Title: PC O-18:1_20:5

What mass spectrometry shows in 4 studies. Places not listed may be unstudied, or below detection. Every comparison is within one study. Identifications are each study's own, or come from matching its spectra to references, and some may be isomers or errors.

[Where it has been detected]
skeletal muscle (Danio rerio)  1 study
HEK293 cells (Homo sapiens)  1 study
C2C12 cells (Mus musculus)  1 study
optic chiasm (Xenopus laevis)  1 study
optic tectum (Xenopus laevis)  1 study

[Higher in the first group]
pansteatitis vs healthy, in males [adipose tissue of wild-caught male Mozambique tilapia from Loskop Dam]: 7.9× (n=9)